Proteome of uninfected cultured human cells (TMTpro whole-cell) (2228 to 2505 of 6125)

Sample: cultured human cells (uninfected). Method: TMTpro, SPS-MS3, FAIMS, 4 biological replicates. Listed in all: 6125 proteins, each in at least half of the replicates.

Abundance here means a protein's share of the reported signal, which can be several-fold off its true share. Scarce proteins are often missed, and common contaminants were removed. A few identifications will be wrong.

| Symbol | Protein name | Amount (ppm) |
| --- | --- | --- |
| MRPS18B | Small ribosomal subunit protein mS40 | 71 |
| ACO1 | Cytoplasmic aconitate hydratase | 71 |
| LENG8 | Leukocyte receptor cluster member 8 | 71 |
| COQ5 | 2-methoxy-6-polyprenyl-1,4-benzoquinol methylase, mitochondrial | 71 |
| MTARC2 | Mitochondrial amidoxime reducing component 2 | 71 |
| TIMELESS | Protein timeless homolog | 71 |
| PHLDB2 | Pleckstrin homology-like domain family B member 2 | 71 |
| WARS2 | Tryptophan--tRNA ligase, mitochondrial | 71 |
| GNL1 | Guanine nucleotide-binding protein-like 1 | 71 |
| IRF2BP2 | Interferon regulatory factor 2-binding protein 2 | 71 |
| EZH2 | Histone-lysine N-methyltransferase EZH2 | 71 |
| P3H3 | Prolyl 3-hydroxylase 3 | 71 |
| FOXRED1 | FAD-dependent oxidoreductase domain-containing protein 1 | 71 |
| STX5 | Syntaxin-5 | 71 |
| ITGA1 | Integrin alpha-1 | 71 |
| ENDOG | Endonuclease G, mitochondrial | 70 |
| NCAPG | Condensin complex subunit 3 | 70 |
| CFB | Complement factor B | 70 |
| MED4 | Mediator of RNA polymerase II transcription subunit 4 | 70 |
| ARHGAP11A | Rho GTPase-activating protein 11A | 70 |
| IMPA1 | Inositol monophosphatase 1 | 70 |
| ME2 | NAD-dependent malic enzyme, mitochondrial | 70 |
| COTL1 | Coactosin-like protein | 70 |
| TSNAX | Translin-associated protein X | 70 |
| TMED9 | Transmembrane emp24 domain-containing protein 9 | 70 |
| KDM5A | Lysine-specific demethylase 5A | 70 |
| ALG13 | UDP-N-acetylglucosamine transferase subunit ALG13 | 70 |
| SLC30A1 | Proton-coupled zinc antiporter SLC30A1 | 70 |
| CDC27 | Cell division cycle protein 27 homolog | 70 |
| MARK2 | Serine/threonine-protein kinase MARK2 | 70 |
| GTF3C2 | General transcription factor 3C polypeptide 2 | 70 |
| RTRAF | RNA transcription, translation and transport factor protein | 70 |
| IWS1 | Protein IWS1 homolog | 70 |
| EHD1 | EH domain-containing protein 1 | 70 |
| ATP13A1 | Endoplasmic reticulum transmembrane helix translocase | 70 |
| CREB3L2 | Cyclic AMP-responsive element-binding protein 3-like protein 2 | 70 |
| METTL3 | N(6)-adenosine-methyltransferase catalytic subunit METTL3 | 70 |
| CPNE3 | Copine-3 | 70 |
| MSRB2 | Methionine-R-sulfoxide reductase B2, mitochondrial | 70 |
| PHC2 | Polyhomeotic-like protein 2 | 70 |
| LIN7C | Protein lin-7 homolog C | 70 |
| TACO1 | Translational activator of cytochrome c oxidase 1 | 69 |
| FAF1 | FAS-associated factor 1 | 69 |
| HOOK3 | Protein Hook homolog 3 | 69 |
| CTSA | Lysosomal protective protein | 69 |
| BUB1 | Mitotic checkpoint serine/threonine-protein kinase BUB1 | 69 |
| RAB9A | Ras-related protein Rab-9A | 69 |
| PWP1 | Periodic tryptophan protein 1 homolog | 69 |
| PEG10 | Retrotransposon-derived protein PEG10 | 69 |
| NFRKB | Nuclear factor related to kappa-B-binding protein | 69 |
| KIF2A | Kinesin-like protein KIF2A | 69 |
| ESS2 | Splicing factor ESS-2 homolog | 69 |
| PKN2 | Serine/threonine-protein kinase N2 | 69 |
| GOLGA1 | Golgin subfamily A member 1 | 69 |
| SPCS2 | Signal peptidase complex subunit 2 | 69 |
| RPP25 | Ribonuclease P protein subunit p25 | 69 |
| FNDC3B | Fibronectin type III domain-containing protein 3B | 69 |
| CRNKL1 | Crooked neck-like protein 1 | 69 |
| YBX3 | Y-box-binding protein 3 | 69 |
| ZNF687 | Zinc finger protein 687 | 69 |
| RAB8A | Ras-related protein Rab-8A | 69 |
| GNA13 | Guanine nucleotide-binding protein subunit alpha-13 | 69 |
| DPP3 | Dipeptidyl peptidase 3 | 69 |
| RXRB | Retinoic acid receptor RXR-beta | 69 |
| WDR76 | WD repeat-containing protein 76 | 69 |
| NGDN | Neuroguidin | 68 |
| GUK1 | Guanylate kinase | 68 |
| BUB1B | Mitotic checkpoint serine/threonine-protein kinase BUB1 beta | 68 |
| EPHB4 | Ephrin type-B receptor 4 | 68 |
| RBFOX2 | RNA binding protein fox-1 homolog 2 | 68 |
| PPP1R13L | RelA-associated inhibitor | 68 |
| AARSD1 | Alanyl-tRNA editing protein Aarsd1 | 68 |
| NIF3L1 | NIF3-like protein 1 | 68 |
| MOSPD2 | Motile sperm domain-containing protein 2 | 68 |
| CYB5R1 | NADH-cytochrome b5 reductase 1 | 68 |
| SRCAP | Helicase SRCAP | 68 |
| PDE12 | 2',5'-phosphodiesterase 12 | 67 |
| PSMD6 | 26S proteasome non-ATPase regulatory subunit 6 | 67 |
| DIMT1 | Dimethyladenosine transferase | 67 |
| GDI1 | Rab GDP dissociation inhibitor alpha | 67 |
| BRD1 | Bromodomain-containing protein 1 | 67 |
| SRM | Spermidine synthase | 67 |
| PARD3 | Partitioning defective 3 homolog | 67 |
| GCC1 | GRIP and coiled-coil domain-containing protein 1 | 67 |
| RSL24D1 | Probable ribosome biogenesis protein RLP24 | 67 |
| UTP15 | U3 small nucleolar RNA-associated protein 15 homolog | 67 |
| TAF10 | Transcription initiation factor TFIID subunit 10 | 67 |
| FAM210A | Protein FAM210A | 67 |
| RTN4IP1 | NAD(P)H oxidoreductase RTN4IP1, mitochondrial | 67 |
| ETF1 | Eukaryotic peptide chain release factor subunit 1 | 67 |
| LMAN1 | Protein ERGIC-53 | 67 |
| DUS2 | tRNA-dihydrouridine(20) synthase [NAD(P)+]-like | 67 |
| POM121C | Nuclear envelope pore membrane protein POM 121C | 67 |
| ZNF622 | Cytoplasmic 60S subunit biogenesis factor ZNF622 | 67 |
| RAB5B | Ras-related protein Rab-5B | 67 |
| CUL4B | Cullin-4B | 67 |
| PPAT | Amidophosphoribosyltransferase | 67 |
| ATP2B1 | Plasma membrane calcium-transporting ATPase 1 | 66 |
| ADGRG1 | Adhesion G-protein coupled receptor G1 | 66 |
| ZGPAT | Zinc finger CCCH-type with G patch domain-containing protein | 66 |
| ZMYND8 | MYND-type zinc finger-containing chromatin reader ZMYND8 | 66 |
| PPP2R5D | Serine/threonine-protein phosphatase 2A 56 kDa regulatory subunit delta isoform | 66 |
| DDX6 | Probable ATP-dependent RNA helicase DDX6 | 66 |
| CASK | Peripheral plasma membrane protein CASK | 66 |
| CTSZ | Cathepsin Z | 66 |
| LYRM4 | LYR motif-containing protein 4 | 66 |
| SNAP29 | Synaptosomal-associated protein 29 | 66 |
| ALAS1 | 5-aminolevulinate synthase, non-specific, mitochondrial | 66 |
| RPF1 | Ribosome production factor 1 | 66 |
| SRFBP1 | Serum response factor-binding protein 1 | 66 |
| NPC1 | NPC intracellular cholesterol transporter 1 | 66 |
| BROX | BRO1 domain-containing protein BROX | 66 |
| SEC23IP | SEC23-interacting protein | 66 |
| RABL3 | Rab-like protein 3 | 66 |
| BAIAP2L1 | BAR/IMD domain-containing adapter protein 2-like 1 | 66 |
| EPS15L1 | Epidermal growth factor receptor substrate 15-like 1 | 66 |
| PPIL4 | Peptidyl-prolyl cis-trans isomerase-like 4 | 66 |
| RBM15B | Putative RNA-binding protein 15B | 66 |
| COQ8B | Atypical kinase COQ8B, mitochondrial | 66 |
| CDK12 | Cyclin-dependent kinase 12 | 66 |
| HGS | Hepatocyte growth factor-regulated tyrosine kinase substrate | 66 |
| SSU72 | RNA polymerase II subunit A C-terminal domain phosphatase SSU72 | 66 |
| NUP37 | Nucleoporin Nup37 | 66 |
| POLR3A | DNA-directed RNA polymerase III subunit RPC1 | 66 |
| GATM | Glycine amidinotransferase, mitochondrial | 66 |
| CC2D1A | Coiled-coil and C2 domain-containing protein 1A | 65 |
| RBPJ | Recombining binding protein suppressor of hairless | 65 |
| SDF2L1 | Stromal cell-derived factor 2-like protein 1 | 65 |
| LSM8 | U6 snRNA-associated Sm-like protein LSm8 | 65 |
| VAMP3 | Vesicle-associated membrane protein 3 | 65 |
| CARS2 | Probable cysteine--tRNA ligase, mitochondrial | 65 |
| ERBIN | Erbin | 65 |
| RREB1 | Ras-responsive element-binding protein 1 | 65 |
| PSMB2 | Proteasome subunit beta type-2 | 65 |
| S100A13 | Protein S100-A13 | 65 |
| TRMT1 | tRNA (guanine(26)-N(2))-dimethyltransferase | 65 |
| CDCA5 | Sororin | 65 |
| RMDN3 | Regulator of microtubule dynamics protein 3 | 65 |
| DDX28 | Probable ATP-dependent RNA helicase DDX28 | 65 |
| CTSL | Procathepsin L | 65 |
| TK1 | Thymidine kinase, cytosolic | 65 |
| YES1 | Tyrosine-protein kinase Yes | 65 |
| CTTNBP2NL | CTTNBP2 N-terminal-like protein | 64 |
| GCLM | Glutamate--cysteine ligase regulatory subunit | 64 |
| MRPL12 | Large ribosomal subunit protein bL12m | 64 |
| GLE1 | mRNA export factor GLE1 | 64 |
| TDRD3 | Tudor domain-containing protein 3 | 64 |
| COPS5 | COP9 signalosome complex subunit 5 | 64 |
| CTDSPL2 | CTD small phosphatase-like protein 2 | 64 |
| PNKP | Bifunctional polynucleotide phosphatase/kinase | 64 |
| SLC4A2 | Anion exchange protein 2 | 64 |
| AP1M1 | AP-1 complex subunit mu-1 | 64 |
| MOV10 | Helicase MOV-10 | 64 |
| LUC7L | Putative RNA-binding protein Luc7-like 1 | 64 |
| ACOX3 | Peroxisomal acyl-coenzyme A oxidase 3 | 64 |
| SKP1 | S-phase kinase-associated protein 1 | 64 |
| MBD2 | Methyl-CpG-binding domain protein 2 | 64 |
| C19orf47 | Uncharacterized protein C19orf47 | 64 |
| TMED4 | Transmembrane emp24 domain-containing protein 4 | 64 |
| FKBP14 | Peptidyl-prolyl cis-trans isomerase FKBP14 | 64 |
| NDUFAF3 | NADH dehydrogenase [ubiquinone] 1 alpha subcomplex assembly factor 3 | 64 |
| AAMP | Angio-associated migratory cell protein | 64 |
| GRIPAP1 | GRIP1-associated protein 1 | 64 |
| GRWD1 | Glutamate-rich WD repeat-containing protein 1 | 64 |
| SEC61B | Protein transport protein Sec61 subunit beta | 64 |
| TOP3A | DNA topoisomerase 3-alpha | 64 |
| GPX1 | Glutathione peroxidase 1 | 63 |
| OPTN | Optineurin | 63 |
| ATP5F1D | ATP synthase F(1) complex subunit delta, mitochondrial | 63 |
| PODXL | Podocalyxin | 63 |
| MRI1 | Methylthioribose-1-phosphate isomerase | 63 |
| OGA | Protein O-GlcNAcase | 63 |
| SYNPO | Synaptopodin | 63 |
| LRSAM1 | E3 ubiquitin-protein ligase LRSAM1 | 63 |
| TST | Thiosulfate sulfurtransferase | 63 |
| UBQLN1 | Ubiquilin-1 | 63 |
| KPNA4 | Importin subunit alpha-3 | 63 |
| TM9SF4 | Transmembrane 9 superfamily member 4 | 63 |
| ERC1 | ELKS/Rab6-interacting/CAST family member 1 | 63 |
| ALDH3A2 | Aldehyde dehydrogenase family 3 member A2 | 63 |
| PYCR3 | Pyrroline-5-carboxylate reductase 3 | 63 |
| USP8 | Ubiquitin carboxyl-terminal hydrolase 8 | 63 |
| RRP9 | U3 small nucleolar RNA-interacting protein 2 | 63 |
| PBXIP1 | Pre-B-cell leukemia transcription factor-interacting protein 1 | 63 |
| RBM45 | RNA-binding protein 45 | 63 |
| CPNE1 | Copine-1 | 62 |
| ACBD5 | Acyl-CoA-binding domain-containing protein 5 | 62 |
| TSG101 | Tumor susceptibility gene 101 protein | 62 |
| DUSP11 | RNA/RNP complex-1-interacting phosphatase | 62 |
| CAMK2D | Calcium/calmodulin-dependent protein kinase type II subunit delta | 62 |
| SIPA1L3 | Signal-induced proliferation-associated 1-like protein 3 | 62 |
| PLAA | Phospholipase A-2-activating protein | 62 |
| CSNK1A1 | Casein kinase I isoform alpha | 62 |
| EARS2 | Nondiscriminating glutamyl-tRNA synthetase EARS2, mitochondrial | 62 |
| PREP | Prolyl endopeptidase | 62 |
| NUMBL | Numb-like protein | 62 |
| KMT2B | Histone-lysine N-methyltransferase 2B | 62 |
| M6PR | Cation-dependent mannose-6-phosphate receptor | 62 |
| NOL9 | Polynucleotide 5'-hydroxyl-kinase NOL9 | 62 |
| EIF4E | Eukaryotic translation initiation factor 4E | 62 |
| CKAP2 | Cytoskeleton-associated protein 2 | 62 |
| ERCC3 | General transcription and DNA repair factor IIH helicase/translocase subunit XPB | 62 |
| POLR3C | DNA-directed RNA polymerase III subunit RPC3 | 62 |
| TXNRD2 | Thioredoxin reductase 2, mitochondrial | 62 |
| CHP1 | Calcineurin B homologous protein 1 | 62 |
| PRRC2B | Protein PRRC2B | 62 |
| MAIP1 | m-AAA protease-interacting protein 1, mitochondrial | 62 |
| LYRM7 | Complex III assembly factor LYRM7 | 62 |
| OLFM1 | Noelin | 62 |
| SEC24C | Protein transport protein Sec24C | 62 |
| BTAF1 | TATA-binding protein-associated factor 172 | 62 |
| ZNF787 | Zinc finger protein 787 | 61 |
| NFU1 | NFU1 iron-sulfur cluster scaffold homolog, mitochondrial | 61 |
| SPECC1L | Cytospin-A | 61 |
| DERA | Deoxyribose-phosphate aldolase | 61 |
| PGM1 | Phosphoglucomutase-1 | 61 |
| PPIL3 | Peptidyl-prolyl cis-trans isomerase-like 3 | 61 |
| POLR1B | DNA-directed RNA polymerase I subunit RPA2 | 61 |
| WNK1 | Serine/threonine-protein kinase WNK1 | 61 |
| SCPEP1 | Retinoid-inducible serine carboxypeptidase | 61 |
| GRPEL2 | GrpE protein homolog 2, mitochondrial | 61 |
| PPT1 | Palmitoyl-protein thioesterase 1 | 61 |
| HMG20A | High mobility group protein 20A | 61 |
| MTARC1 | Mitochondrial amidoxime-reducing component 1 | 61 |
| TWSG1 | Twisted gastrulation protein homolog 1 | 61 |
| SHMT1 | Serine hydroxymethyltransferase, cytosolic | 61 |
| NDUFB6 | NADH dehydrogenase [ubiquinone] 1 beta subcomplex subunit 6 | 61 |
| ZNF512 | Zinc finger protein 512 | 61 |
| ASH1L | Histone-lysine N-methyltransferase ASH1L | 61 |
| PTPN23 | Tyrosine-protein phosphatase non-receptor type 23 | 61 |
| KLC4 | Kinesin light chain 4 | 61 |
| HMGB3 | High mobility group protein B3 | 61 |
| GTF2F1 | General transcription factor IIF subunit 1 | 61 |
| NPEPL1 | Probable aminopeptidase NPEPL1 | 60 |
| ATF7 | Cyclic AMP-dependent transcription factor ATF-7 | 60 |
| HOXC11 | Homeobox protein Hox-C11 | 60 |
| PSME3IP1 | PSME3-interacting protein | 60 |
| EPB41 | Protein 4.1 | 60 |
| HSPA13 | Heat shock 70 kDa protein 13 | 60 |
| HOXC10 | Homeobox protein Hox-C10 | 60 |
| ZNF106 | Zinc finger protein 106 | 60 |
| TASOR2 | Protein TASOR 2 | 60 |
| SEC24A | Protein transport protein Sec24A | 60 |
| PAPSS1 | Bifunctional 3'-phosphoadenosine 5'-phosphosulfate synthase 1 | 60 |
| CNN3 | Calponin-3 | 60 |
| MRPL35 | Large ribosomal subunit protein bL35m | 60 |
| ERO1A | ERO1-like protein alpha | 60 |
| VPS4B | Vacuolar protein sorting-associated protein 4B | 60 |
| ARPC1A | Actin related protein 2/3 complex subunit 1A | 60 |
| APTX | Aprataxin | 60 |
| DUSP3 | Dual specificity protein phosphatase 3 | 60 |
| COPS3 | COP9 signalosome complex subunit 3 | 60 |
| ABT1 | Activator of basal transcription 1 | 60 |
| RNASEH2C | Ribonuclease H2 subunit C | 60 |
| TTC4 | Tetratricopeptide repeat protein 4 | 60 |
| SUV39H1 | Histone-lysine N-methyltransferase SUV39H1 | 60 |
| MCUR1 | Mitochondrial calcium uniporter regulator 1 | 60 |
| MRFAP1 | MORF4 family-associated protein 1 | 60 |
| PRKCA | Protein kinase C alpha type | 60 |
| CROCC | Rootletin | 60 |
| SEPHS1 | Selenide, water dikinase 1 | 60 |
| FUNDC2 | FUN14 domain-containing protein 2 | 60 |
| TRIM26 | Tripartite motif-containing protein 26 | 59 |
| ENAH | Protein enabled homolog | 59 |
| DCPS | m7GpppX diphosphatase | 59 |
| P3H2 | Prolyl 3-hydroxylase 2 | 59 |
| SEC11A | Signal peptidase complex catalytic subunit SEC11A | 59 |
| TMEM70 | Transmembrane protein 70, mitochondrial | 59 |
| BCKDHA | 2-oxoisovalerate dehydrogenase subunit alpha, mitochondrial | 59 |
| CPVL | Probable serine carboxypeptidase CPVL | 59 |
| FKBP15 | FK506-binding protein 15 | 59 |
| DPY30 | Protein dpy-30 homolog | 59 |
| SAMM50 | Sorting and assembly machinery component 50 homolog | 59 |
| DDX31 | ATP-dependent DNA helicase DDX31 | 59 |
| JPT1 | Jupiter microtubule associated homolog 1 | 59 |
| NCAPD3 | Condensin-2 complex subunit D3 | 59 |
| TENT4B | Terminal nucleotidyltransferase 4B | 59 |
| OXA1L | Mitochondrial inner membrane protein OXA1L | 59 |